Title: FCAR – Immunoglobulin alpha Fc receptor in Homo sapiens

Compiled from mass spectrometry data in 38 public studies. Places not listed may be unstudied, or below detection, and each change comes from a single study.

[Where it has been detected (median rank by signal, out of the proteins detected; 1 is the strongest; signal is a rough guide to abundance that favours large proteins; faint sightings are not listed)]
  sputum	no. 360 of 2600 (1 study)
  blood neutrophils	no. 440 of 3800 (9 studies, middle half 250 to 640)
  feces (microbial community with Homo sapiens)	no. 400 of 1600 (1 study)
  neutrophils	no. 700 of 2900 (5 studies, 490 to 1600)
  vertebra	no. 1500 of 5700 (1 study)
  low-density neutrophils	no. 1300 of 3200 (1 study)
  blood	no. 1500 of 3400 (1 study)
  skull	no. 1900 of 5100 (1 study)
  monocytes	no. 1500 of 3000 (3 studies, 1500 to 2100)
  vertebra bone marrow	no. 2100 of 5400 (1 study)
  monocytes (Homo sapiens with Zika virus)	no. 1500 of 2800 (1 study)
  head and neck squamous cell carcinoma tumor	no. 2900 of 9200 (1 study)
  bronchoalveolar lavage fluid	no. 2100 of 4600 (1 study)
  occipital artery	no. 2000 of 4200 (1 study)
  monocyte-derived macrophages	no. 2600 of 5800 (3 studies, 2000 to 3400)
  tumor-associated macrophages	no. 2600 of 4700 (2 studies, 1400 to 3800)
  pelvis	no. 3100 of 5400 (1 study)
  temporal artery	no. 2800 of 4200 (1 study)
  colon	no. 3000 of 4800 (1 study)
  bile duct	no. 3100 of 4600 (1 study)
  THP-1 macrophages	no. 4200 of 7100 (1 study)
  peripheral blood leukemia cells	no. 3800 of 5600 (1 study)
  THP-1 macrophages (Homo sapiens with Vaccinia virus)	no. 4400 of 7200 (1 study)

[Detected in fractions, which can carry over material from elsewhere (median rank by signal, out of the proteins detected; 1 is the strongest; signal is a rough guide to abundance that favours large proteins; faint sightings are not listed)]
  PLB-985 cells, extracellular vesicles	no. 130 of 1500 (1 study)
  PLB-985 cells, extracellular vesicles (Homo sapiens with Aspergillus fumigatus)	no. 150 of 1500 (1 study)
  monocytes, cell surface	no. 92 of 500 (1 study)
  saliva, extracellular vesicles	no. 310 of 1100 (1 study)

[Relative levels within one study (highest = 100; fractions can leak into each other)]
  vertebra 100, skull 88, pelvis 41

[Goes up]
  large extracellular vesicles isolated from blood plasma of healthy adults; 7 days storage vs immediate processing, citrate tube: quantified only in Citrate 7 d (n=3)
  human U1 promonocytic cells latently infected with HIV-1; prostratin vs untreated: 2.9× (n=3)
  human U1 promonocytic cells latently infected with HIV-1; DON plus prostratin vs untreated: 1.4× (n=3)
  human U937 promonocytic cells; prostratin vs untreated: 1.6× (n=3)
  human U937 promonocytic cells; DON vs untreated: 1.5× (n=3)
  human U937 promonocytic cells; DON plus prostratin vs untreated: 1.9× (n=3)

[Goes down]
  human A549 lung adenocarcinoma cells; bleomycin (60 ug/mL, 72 h) vs DMSO control: 3.2× (n=5)
  cell surface-enriched proteins from primary human CD14+ monocytes cultured overnight; IFNα2a vs untreated: 1.5× (n=5)
  human HL-60 clone 15 cells; sodium butyrate plus IL-5 (5 days) vs undifferentiated: 1.9× (n=4)

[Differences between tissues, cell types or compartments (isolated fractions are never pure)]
  Homo sapiens; low-density vs normal-density neutrophils, both after surgery: 3.7× lower (n=4)
  Homo sapiens; skull vs pelvis: 2× higher (n=15)